A0A0D9RA19 (Aldo_ket_red domain-containing protein) in Chlorocebus sabaeus

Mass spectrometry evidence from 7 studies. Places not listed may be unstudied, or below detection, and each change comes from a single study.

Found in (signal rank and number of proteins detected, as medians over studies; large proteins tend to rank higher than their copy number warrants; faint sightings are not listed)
- Vero E6 cells (Chlorocebus sabaeus with Severe acute respiratory syndrome coronavirus 2); no. 520 of 2900 (6 studies, 27 to 3000)
- Vero E6 cells; no. 1500 of 5100 (2 studies, 1000 to 1900)
- COS-7 cells; no. 3700 of 7900 (1 study)